# Jph1 Junctophilin in Rattus norvegicus [D3ZQ55]

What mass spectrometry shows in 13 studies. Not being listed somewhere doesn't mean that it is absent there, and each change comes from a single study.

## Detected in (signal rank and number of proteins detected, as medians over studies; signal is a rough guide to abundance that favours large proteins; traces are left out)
• skeletal muscle; rank 430 of 3400 (1 study)
• tibialis anterior muscle; rank 230 of 640 (1 study)
• plantaris muscle; rank 440 of 1100 (1 study)
• hippocampus; rank 3200 of 8000 (3 studies, 2800 to 5300)
• heart; rank 2900 of 6500 (2 studies, 2500 to 3300)
• cardiomyocytes; rank 3200 of 4700 (2 studies, 2700 to 3600)
• left ventricle; rank 3600 of 5400 (1 study)

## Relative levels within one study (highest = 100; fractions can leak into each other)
• skeletal muscle 100

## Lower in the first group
• hippocampus of 8.5-month-old male rats; NHE6 knockout vs wild type: 1.4× (n=7)
• neonatal rat ventricular myocytes in culture; Tbx18 transduction vs GFP transduction: 1.5× (n=5)

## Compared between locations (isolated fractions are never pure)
• femoral bone tissue of rats; defect callus with scaffold vs contralateral bone, diabetic rats, 21 days: 1.6× higher (n=4)
• Rattus norvegicus; leg muscle vs kidney: quantified only in leg muscle (n=4)